# ABC transporter, ATP-binding protein (BT_3627) in Bacteroides thetaiotaomicron

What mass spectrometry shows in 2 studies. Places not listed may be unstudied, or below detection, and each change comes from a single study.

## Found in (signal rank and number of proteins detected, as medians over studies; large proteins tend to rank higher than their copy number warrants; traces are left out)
- cultured cells	no. 1100 of 1900 (1 study)

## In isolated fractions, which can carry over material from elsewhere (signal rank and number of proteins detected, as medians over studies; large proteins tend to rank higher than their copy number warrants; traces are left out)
- cultured cells, membranes	no. 730 of 3200 (1 study)

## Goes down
- yeast protein vs glucose as sole carbon source [Bacteroides thetaiotaomicron VPI-5482 cultures in minimal medium]: 4.1x (n=3)